== Bordetella pertussis spoT (Guanosine-3',5'-bis(Diphosphate) 3'-pyrophosphohydrolase) [Q7U362] ==

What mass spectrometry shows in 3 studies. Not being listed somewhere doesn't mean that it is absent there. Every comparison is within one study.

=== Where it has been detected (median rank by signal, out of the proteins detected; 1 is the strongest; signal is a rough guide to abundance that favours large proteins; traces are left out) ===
cultured cells [rank 870 of 1900 (2 studies, 600 to 1100)]

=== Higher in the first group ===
hfq deletion vs wild type, both in iron-replete medium [Bordetella pertussis Tohama I cultured in Steiner-Scholte medium]: 3.8× (n=4)

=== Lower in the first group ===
iron-depleted vs iron-replete medium, hfq mutant [Bordetella pertussis Tohama I cultured in Steiner-Scholte medium]: 2.5× (n=4)